Nr5a1 (Steroidogenic factor 1), Mus musculus

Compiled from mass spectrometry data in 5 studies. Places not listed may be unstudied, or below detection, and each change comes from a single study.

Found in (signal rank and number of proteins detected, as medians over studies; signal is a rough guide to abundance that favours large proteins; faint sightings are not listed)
- Y1 cells  no. 2200 of 3400 (1 study)
- ovary  no. 3300 of 6900 (2 studies, 2800 to 3800)
- testis  no. 5700 of 9600 (2 studies, 4600 to 6800)